# A0A0D3BD05 Uncharacterized protein, Brassica oleracea

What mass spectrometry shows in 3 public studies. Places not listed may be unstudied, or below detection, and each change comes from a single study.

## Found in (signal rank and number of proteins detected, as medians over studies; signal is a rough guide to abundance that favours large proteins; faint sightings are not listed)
- fermented cabbage (microbial community with Brassica oleracea) | #300 of 1000 (1 study)
- leaf | #800 of 5200 (1 study)

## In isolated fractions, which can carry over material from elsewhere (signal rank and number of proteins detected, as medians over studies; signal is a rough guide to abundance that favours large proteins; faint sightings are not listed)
- apoplast, extracellular vesicles | #220 of 890 (1 study)